## Tetrahydroharman-3-carboxylic acid

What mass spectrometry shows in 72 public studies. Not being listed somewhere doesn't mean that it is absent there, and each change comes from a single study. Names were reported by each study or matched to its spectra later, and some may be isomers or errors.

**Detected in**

feces (Homo sapiens) — 15 studies
feces (Mus musculus) — 9 studies
stool (Homo sapiens) — 6 studies
urine (Homo sapiens) — 5 studies
red wine (Vitis vinifera) — 3 studies
beer (Hordeum vulgare) — 2 studies
vinegar (microbial community) — 2 studies
feces (microbial community with Mus musculus) — 2 studies
plant tissue (Albizia julibrissin) — 1 study
bulb (Allium cepa) — 1 study
dried bulb powder (Allium cepa) — 1 study
onion (Allium cepa) — 1 study
cultured cells (Amycolatopsis) — 1 study
juice (Beta vulgaris with Daucus carota with Malus domestica with Zingiber officinale with Citrus limon) — 1 study
buffalo jerky (Bison bison with Piper nigrum) — 1 study
beef jerky (Bos taurus) — 1 study
yogurt (Bos taurus) — 1 study
white tea (Camellia sinensis) — 1 study
fruit flesh (Citrus aurantiifolia) — 1 study
fruit (Citrus paradisi) — 1 study
fruit flesh (Citrus reticulata) — 1 study
fruit juice (Citrus sinensis) — 1 study
fruit pulp (Citrus x sinensis) — 1 study
fruit peel (Citrus x sinensis) — 1 study
fruit (Cormus domestica) — 1 study
mixed tissues (Crataegus pinnatifida) — 1 study
pickles (Cucumis sativus) — 1 study
plant extract (Cyrtopodium glutiniferum) — 1 study
mixed tissues (Ficus carica) — 1 study
plant tissue (Glycine max) — 1 study
stool (Homo sapiens with Rattus norvegicus) — 1 study
sputum (Homo sapiens) — 1 study
milk (Homo sapiens) — 1 study
beer (Hordeum vulgare with Saccharomyces cerevisiae) — 1 study
plant tissue (Laurus nobilis) — 1 study
apple cider (Malus domestica) — 1 study
plant tissue (Manihot esculenta) — 1 study
silage (Medicago sativa) — 1 study
sake (Oryza sativa) — 1 study
fruit (Passiflora edulis) — 1 study
cultured cells (Penicillium expansum) — 1 study
fruit (Physalis peruviana) — 1 study
cherry (Prunus avium) — 1 study
feces (Rattus norvegicus) — 1 study
plant tissue (Robinia pseudoacacia) — 1 study
yeast (Saccharomyces cerevisiae) — 1 study
herbarium specimen (Solanum) — 1 study
herbarium specimen (Solanum asperum) — 1 study
herbarium specimen (Solanum caavurana) — 1 study
herbarium specimen (Solanum cladotrichum) — 1 study
fruit endocarp (Solanum lycopersicum) — 1 study
fruit locular tissue (Solanum lycopersicum) — 1 study
fruit mesocarp (Solanum lycopersicum) — 1 study
fruit placenta (Solanum lycopersicum) — 1 study
seed (Solanum lycopersicum) — 1 study
fruit skin (Solanum lycopersicum) — 1 study
tomato paste (Solanum lycopersicum) — 1 study
ketchup (Solanum lycopersicum) — 1 study
tomato (Solanum lycopersicum) — 1 study
fruit (Solanum lycopersicum) — 1 study
herbarium specimen (Solanum pseudoquina) — 1 study
herbarium specimen (Solanum swartzianum) — 1 study
tuber skin (Solanum tuberosum with Colletotrichum coccodes) — 1 study
cultured cells (Streptomyces coelicolor) — 1 study
mixed tissues (Syzygium hancei) — 1 study
chocolate (Theobroma cacao) — 1 study
milk chocolate (Theobroma cacao with Bos taurus) — 1 study
wheat gluten food (Triticum aestivum) — 1 study
flour (Triticum durum) — 1 study
cranberry juice (Vaccinium macrocarpon) — 1 study
white wine (Vitis vinifera) — 1 study
wine (Vitis vinifera) — 1 study
grape (Vitis vinifera) — 1 study
plant tissue (Wisteria sinensis) — 1 study
several tissues (Zea mays) — 1 study
coastal seawater (microbial community) — 1 study
teriyaki sauce (microbial community) — 1 study
feces (microbial community with Homo sapiens) — 1 study
feces (microbial community with Ceratotherium simum) — 1 study
feces (microbial community with Equus quagga) — 1 study
feces (microbial community with Gorilla gorilla) — 1 study
feces (microbial community with Mandrillus sphinx) — 1 study
feces (microbial community with Nasua nasua) — 1 study
feces (microbial community with Pan troglodytes) — 1 study
feces (microbial community with Ursus arctos) — 1 study
feces (microbial community with Ursus thibetanus) — 1 study
feces (microbial community with Varecia variegata) — 1 study
cereal vinegar sediment (microbial community) — 1 study
pickled cucumber (food fermentation metagenome) — 1 study
hot pepper sauce (food fermentation metagenome) — 1 study
sauerkraut (food fermentation metagenome) — 1 study
pickled vegetables (food fermentation metagenome) — 1 study
yogurt (food fermentation metagenome) — 1 study
strawberry jam (food metagenome) — 1 study
fruit juice (food metagenome) — 1 study
salad dressing (food metagenome) — 1 study
prepared food (food metagenome) — 1 study
stuffed mushrooms (food metagenome) — 1 study
vegetable curry (food metagenome) — 1 study
beverage (various beverage source organisms) — 1 study
food (various food source organisms) — 1 study

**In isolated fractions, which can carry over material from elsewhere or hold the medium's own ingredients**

fermenting apple juice, particulate matter (microbial community with Malus domestica) — 1 study
fermenting apple juice, supernatant (microbial community with Malus domestica) — 1 study